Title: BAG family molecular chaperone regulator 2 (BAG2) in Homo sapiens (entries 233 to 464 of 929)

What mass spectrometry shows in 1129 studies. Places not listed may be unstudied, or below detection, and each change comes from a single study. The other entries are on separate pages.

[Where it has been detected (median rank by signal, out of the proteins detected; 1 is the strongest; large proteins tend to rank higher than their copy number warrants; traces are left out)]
- SK-N-SH cells (Homo sapiens with West Nile virus) [#970 of 3200 (1 study)]
- A549 cells (Homo sapiens with Simian adenovirus Y25 with Severe acute respiratory syndrome coronavirus 2) [#1400 of 6400 (1 study)]
- HMEC-1 cells [#1000 of 3300 (1 study)]
- MRC-5 cells (Homo sapiens with Simian adenovirus Y25 with Severe acute respiratory syndrome coronavirus 2) [#1300 of 5900 (1 study)]
- A549-hACE2 cells [#1400 of 6700 (1 study)]
- ARPE-19 cells [#1400 of 6600 (2 studies, 990 to 1800)]
- H9 embryonic stem cells [#1200 of 4600 (1 study)]
- jejunal enteroids [#1400 of 6700 (1 study)]
- U-87 MG cells [#1500 of 7400 (3 studies, 1200 to 1600)]
- Tig120 fibroblasts [#1000 of 3500 (1 study)]
- HPNE cells [#1200 of 4900 (1 study)]
- kidney tubular epithelial cells [#1700 of 9200 (1 study)]
- A549-ACE2 cells (Homo sapiens with Severe acute respiratory syndrome-related coronavirus) [#1300 of 5700 (1 study)]
- astrocytes [#1200 of 4800 (2 studies, 1100 to 1300)]
- SNU-423 cells [#1400 of 6600 (1 study)]
- renal proximal tubular epithelial cells (Homo sapiens with BK polyomavirus) [#1500 of 7500 (1 study)]
- OCI-AML5 cells [#1400 of 5900 (1 study)]
- SW1463 cells [#1600 of 8600 (1 study)]
- SD-1 cells [#1300 of 5700 (1 study)]
- RD cells [#1600 of 7700 (2 studies, 1400 to 1800)]
- blood [#1000 of 3400 (1 study)]
- amniotic fluid cells [#930 of 2700 (1 study)]
- Caco-2 cells (Homo sapiens with Severe acute respiratory syndrome coronavirus 2) [#1300 of 5100 (4 studies, 1100 to 1700)]
- MDA-MB-436 cells [#730 of 1600 (1 study)]
- embryoid bodies [#1500 of 7200 (1 study)]
- A1847 cells [#1200 of 4400 (1 study)]
- 293T cells [#1300 of 5400 (2 studies, 1300 to 1400)]
- iPSC-derived podocytes [#1100 of 3400 (1 study)]
- NALM-6 cells [#1600 of 8100 (1 study)]
- trophectoderm-like cells [#1700 of 8600 (1 study)]
- KM12C cells [#1500 of 6800 (1 study)]
- WI-38 cells [#920 of 2500 (1 study)]
- renal proximal tubular epithelial cells [#1600 of 7500 (1 study)]
- urinary bladder [#1200 of 4600 (1 study)]
- A431/CCKBR cells [#1100 of 3500 (1 study)]
- WPMY-1 cells [#1000 of 3100 (1 study)]
- cardiac fibroblasts [#1000 of 3200 (2 studies, 1000 to 1100)]
- THP-1 cells [#1300 of 5100 (15 studies, middle half 1100 to 1400)]
- KURAMOCHI cells [#1300 of 5100 (1 study)]
- THP-1 cells (Homo sapiens with Semliki Forest virus) [#1300 of 4900 (1 study)]
- SK-N-SH cells [#1100 of 3300 (1 study)]
- 92-1 cells [#1000 of 2900 (1 study)]
- DKFZ-BT40 cells [#1400 of 5600 (1 study)]
- myoblasts [#980 of 2700 (2 studies, 900 to 1100)]
- NT2-D1 cells [#1300 of 4800 (1 study)]
- left atrium [#1400 of 5300 (1 study)]
- HUVEC [#1500 of 6500 (3 studies, 990 to 2600)]
- Expi293F cells [#1100 of 3400 (1 study)]
- ME-1 cells [#1400 of 5800 (1 study)]
- THP-1 macrophages (Homo sapiens with Vaccinia virus) [#1600 of 7200 (1 study)]
- BJ fibroblasts [#950 of 2500 (1 study)]
- A-498 cells [#1400 of 5300 (2 studies, 1200 to 1600)]
- liver spheroids [#1500 of 5900 (1 study)]
- SK-N-SH cells (Homo sapiens with Japanese encephalitis virus) [#1100 of 3200 (1 study)]
- sperm [#1100 of 3300 (8 studies, middle half 960 to 1400)]
- MOLT-16 cells [#1100 of 3400 (1 study)]
- HSB-2 cells [#1100 of 3300 (1 study)]
- SW48 cells [#1100 of 3400 (1 study)]
- skeletal muscle fibers [#900 of 2100 (4 studies, 760 to 1100)]
- T cells [#1200 of 3700 (5 studies, 1100 to 2000)]
- LM2 cells [#1700 of 7400 (1 study)]
- testis [#1500 of 5700 (1 study)]
- iPSC-derived myoblasts [#1500 of 5700 (1 study)]
- dermal microvascular endothelial cells [#1600 of 6700 (2 studies, 1100 to 2100)]
- CD4+ T cells [#1700 of 7700 (2 studies, 1300 to 2100)]
- A673 cells [#1500 of 5900 (2 studies, 1200 to 1800)]
- LX-2 cells [#1700 of 7300 (2 studies, 1200 to 2200)]
- iPSC-derived astrocytes [#1600 of 6800 (4 studies, 1000 to 2400)]
- 143B cells [#1300 of 4500 (1 study)]
- podocytes [#1000 of 2700 (2 studies, 830 to 1200)]
- cytotrophoblast progenitor cells [#1100 of 2900 (1 study)]
- lymphoblastoid cells [#1200 of 3600 (2 studies)]
- fibroblastic foci [#890 of 2000 (2 studies, 780 to 1000)]
- ChiPS4 cells [#1200 of 3900 (1 study)]
- SU.86.86 cells [#1800 of 7900 (1 study)]
- NB4 cells [#1400 of 4900 (2 studies, 1100 to 1800)]
- MDA-MB-468 cells [#1500 of 5600 (5 studies, 1200 to 1900)]
- MRC-5 cells [#1200 of 3500 (3 studies, 700 to 1200)]
- RC-K8 cells [#1800 of 7800 (1 study)]
- A549 cells (Homo sapiens with Influenza B virus) [#1500 of 5300 (1 study)]
- bone marrow stromal cells [#1100 of 2800 (2 studies, 770 to 1400)]
- MO3.13 cells [#1000 of 2600 (2 studies)]
- A549 cells (Homo sapiens with Severe acute respiratory syndrome coronavirus 2) [#1300 of 4100 (4 studies, 910 to 1500)]
- synovial membrane [#1700 of 7000 (1 study)]
- A549 cells (Homo sapiens with Human adenovirus C serotype 5) [#1500 of 5600 (1 study)]
- seminal vesicle [#880 of 1800 (1 study)]
- Caco-2 cells [#1400 of 4900 (6 studies, 460 to 3600)]
- right atrium [#1500 of 5200 (2 studies, 1400 to 1600)]
- A375 cells [#1600 of 5800 (15 studies, middle half 1200 to 2100)]
- gastric cancer cell lines [#1800 of 7500 (1 study)]
- GAMG cells [#1700 of 7000 (2 studies, 1200 to 2300)]
- EGI-1 cells [#1600 of 5800 (1 study)]
- femoral artery [#1200 of 3600 (1 study)]
- differentiated neural progenitor cells [#1600 of 5900 (1 study)]
- CCRF-CEM cells [#1300 of 3600 (1 study)]
- UPMD2 cells [#1200 of 3200 (1 study)]
- Hs68 cells [#700 of 1200 (1 study)]
- lentoid bodies [#1900 of 8700 (1 study)]
- HK-2 cells [#1400 of 4600 (2 studies, 760 to 2100)]
- P12-ICHIKAWA cells [#1200 of 3300 (1 study)]
- Hep3B2.1-7 cells [#1700 of 6600 (1 study)]
- GSC456 glioblastoma stem cells [#1700 of 7000 (1 study)]
- KM12L4a cells [#1600 of 5600 (1 study)]
- glioma stem cells [#1900 of 8500 (2 studies, 1600 to 2300)]
- HCA2 fibroblasts [#940 of 2000 (1 study)]
- C1R cells [#1000 of 2200 (1 study)]
- HEK293T cells [#1600 of 5500 (42 studies, middle half 1100 to 2000)]
- luminal progenitor cells [#1600 of 5800 (1 study)]
- HFFF-TERT fibroblasts (Homo sapiens with Human betaherpesvirus 5) [#1800 of 7000 (2 studies, 1500 to 2000)]
- NUGC cells [#1000 of 2200 (1 study)]
- PC-3 cells [#1600 of 5800 (10 studies, middle half 1500 to 1900)]
- OVCAR-3 cells [#1800 of 7300 (3 studies, 1000 to 2000)]
- KM12 cells [#1600 of 5500 (2 studies, 1500 to 1600)]
- endometrial stromal cells [#770 of 1300 (1 study)]
- PEER cells [#1300 of 3400 (1 study)]
- mature scar [#820 of 1400 (1 study)]
- bone marrow plasma cells [#1400 of 4400 (2 studies, 1200 to 1700)]
- lung microvascular endothelial cells [#1500 of 4600 (1 study)]
- SW1710 cells [#1100 of 2500 (1 study)]
- Ishikawa cells [#1600 of 5400 (2 studies, 1400 to 1800)]
- LN-18 cells [#1000 of 2300 (1 study)]
- activated CD4+ T cells [#1300 of 3400 (1 study)]
- neuroepithelial stem cells [#1300 of 3200 (1 study)]
- breast cell lines [#1100 of 2300 (1 study)]
- AML cells [#1700 of 5800 (4 studies, 710 to 4200)]
- A375R cells [#1700 of 5600 (1 study)]
- RPTEC/TERT1 cells [#1300 of 3300 (2 studies, 920 to 1600)]
- SKOV3-IP1 cells [#1800 of 6300 (1 study)]
- COR-L24 cells [#2000 of 8500 (1 study)]
- RPE1 cells [#1400 of 3800 (4 studies, 960 to 1600)]
- HSMM-C3 cells [#1400 of 4100 (1 study)]
- heart left ventricle [#1500 of 4300 (4 studies, 1200 to 2100)]
- giant cell tumor of bone cells [#1900 of 7000 (1 study)]
- neuroblastoma cells [#1400 of 3800 (1 study)]
- HMy2.C1R cells [#2000 of 7700 (1 study)]
- skeletal muscle myotubes [#1300 of 3400 (2 studies, 1100 to 1500)]
- 451Lu cells [#1400 of 4000 (1 study)]
- HFE cells [#930 of 1700 (1 study)]
- myotubes [#1100 of 2500 (3 studies, 800 to 1200)]
- BT-549 cells [#1800 of 5900 (4 studies, 1100 to 1900)]
- colorectal cancer organoids [#1800 of 6200 (3 studies, 790 to 2000)]
- colon [#1500 of 4300 (5 studies, 600 to 1800)]
- RMG-1 cells [#1200 of 2500 (1 study)]
- AsPC-1 cells [#1500 of 4000 (3 studies, 1400 to 1500)]
- bladder cancer cell lines [#1600 of 4900 (1 study)]
- differentiated neurons [#1300 of 3200 (1 study)]
- C3A cells [#1400 of 3400 (1 study)]
- SK-N-BE(2)-C cells [#1600 of 4700 (1 study)]
- trophoblast stem cells [#1700 of 5200 (2 studies, 1000 to 2400)]
- SiHa cells (Homo sapiens with Human papillomavirus type 16) [#1500 of 3900 (1 study)]
- SIG-M5 cells [#1800 of 5800 (1 study)]
- right atrial appendage [#1500 of 3900 (1 study)]
- SUIT-2 cells [#1100 of 2300 (2 studies, 1000 to 1200)]
- SW480 and SW620 cells [#1400 of 3700 (1 study)]
- interventricular septum [#1700 of 5400 (1 study)]
- colorectal tumor [#1800 of 6100 (3 studies, 1200 to 2000)]
- THP-1 macrophages [#1800 of 5500 (7 studies, 1700 to 2400)]
- DKFZ-BT66 cells [#1800 of 5700 (1 study)]
- epithelial cells [#1300 of 2900 (1 study)]
- infrarenal aorta [#1100 of 2300 (1 study)]
- semen [#1000 of 1800 (1 study)]
- ML-2 cells [#1800 of 5800 (1 study)]
- brown adipocytes [#1300 of 3100 (1 study)]
- cultured adipocytes [#1800 of 6000 (1 study)]
- Burkitt lymphoma tumor [#1700 of 4900 (1 study)]
- cardiac organoids [#1700 of 5200 (2 studies, 1500 to 2000)]
- thoracic aorta [#2000 of 6800 (1 study)]
- pancreatic tumor [#2200 of 8200 (2 studies, 1600 to 2800)]
- RH36 cells [#1600 of 4300 (1 study)]
- SQ20B cells [#1400 of 3200 (1 study)]
- left ventricle [#1700 of 5000 (5 studies, 1300 to 2100)]
- hepatic progenitor cells [#1400 of 3400 (1 study)]
- valve interstitial cells [#2100 of 7600 (1 study)]
- HPB-ALL cells [#1400 of 3200 (1 study)]
- NCI-H838 cells [#1400 of 3100 (1 study)]
- adrenal gland [#1900 of 6300 (3 studies, 1100 to 2000)]
- KBM-7 cells [#2100 of 7500 (1 study)]
- choroid plexus organoids [#2000 of 6300 (1 study)]
- induced pluripotent stem cells [#2200 of 7500 (16 studies, middle half 1600 to 2700)]
- NCI-H292 cells [#1900 of 6000 (1 study)]
- glioblastoma cells [#2000 of 6400 (5 studies, 1200 to 4200)]
- Ewing sarcoma xenograft tumors (Homo sapiens with Mus musculus) [#1900 of 5600 (1 study)]
- lung [#1700 of 4700 (7 studies, 1000 to 2700)]
- pericytes [#2000 of 6500 (1 study)]
- HepaRG cells [#1100 of 1800 (1 study)]
- MV4-11 cells [#1900 of 6000 (5 studies, 1500 to 2900)]
- Ramos cells [#1900 of 5500 (4 studies, 930 to 2200)]
- cultured cancer cells [#2300 of 8300 (1 study)]
- T24 cells [#1900 of 5700 (3 studies, 1200 to 2400)]
- diffuse intrinsic pontine glioma cells [#1500 of 3300 (1 study)]
- iPSC-derived astrocytes (Homo sapiens with JC polyomavirus) [#2200 of 7600 (1 study)]
- transplanted colon organoids [#1700 of 4700 (1 study)]
- Hs 766T cells [#1300 of 2400 (2 studies, 1100 to 1400)]
- PANC-1 and stellate cell co-culture [#1200 of 2200 (1 study)]
- SK-MEL-28 cells [#2100 of 7000 (2 studies, 2000 to 2300)]
- HFFF2 cells (Homo sapiens with Human betaherpesvirus 5) [#2100 of 6800 (1 study)]
- CHME3 cells [#1600 of 3800 (1 study)]
- cultured breast cell line [#2200 of 6900 (1 study)]
- mitral valve [#1400 of 3000 (1 study)]
- CD8+ T cells [#1400 of 2900 (1 study)]
- neural progenitor cells [#2200 of 7300 (3 studies, 1800 to 3500)]
- NB1 cells [#2400 of 8300 (2 studies, 1800 to 2900)]
- hepatocyte-like cells [#1500 of 3300 (1 study)]
- TT cells [#2300 of 8100 (1 study)]
- H226 cells [#1500 of 3100 (1 study)]
- embryonic stem cells [#2200 of 7100 (6 studies, 1800 to 2500)]
- CFPAC-1 cells [#1200 of 2100 (1 study)]
- PNT1A cells [#1900 of 5300 (1 study)]
- type 2 skeletal muscle fibers [#1200 of 1900 (1 study)]
- ovarian clear cell carcinoma cells [#2100 of 6100 (1 study)]
- cervical squamous cell carcinoma cells [#2100 of 6300 (1 study)]
- U1 cells (Homo sapiens with Human immunodeficiency virus 1) [#2200 of 6400 (1 study)]
- MelJuSo cells [#2200 of 6700 (1 study)]
- 2102Ep cells [#1500 of 3200 (1 study)]
- oral squamous cell carcinoma [#1800 of 4600 (1 study)]
- OCI-Ly1 cells [#2400 of 7900 (1 study)]
- MD55A3 cells [#2400 of 7700 (1 study)]
- SGBS preadipocytes [#1400 of 2600 (1 study)]
- SK-HEP-1 cells [#1600 of 3600 (1 study)]
- brain microvascular endothelial cells [#1900 of 4900 (5 studies, 1500 to 2600)]
- SK-MEL-2 cells [#2200 of 6600 (1 study)]
- metastatic pancreatic ductal adenocarcinoma tumor [#2300 of 7000 (1 study)]
- induced regulatory T cells [#1600 of 3500 (1 study)]
- SCC61 cells [#1600 of 3300 (1 study)]
- MCF7-TR cells [#1500 of 3100 (1 study)]
- QH cells [#1600 of 3500 (1 study)]
- germinal vesicle oocytes [#2100 of 6000 (1 study)]
- umbilical vein endothelial cells [#1900 of 4700 (2 studies, 690 to 3100)]
- HepAD38 cells [#1800 of 4400 (1 study)]
- brain endothelial cells [#2500 of 8500 (1 study)]
- stem cell-derived islets [#1900 of 4700 (1 study)]
- KARPAS-45 cells [#1600 of 3400 (1 study)]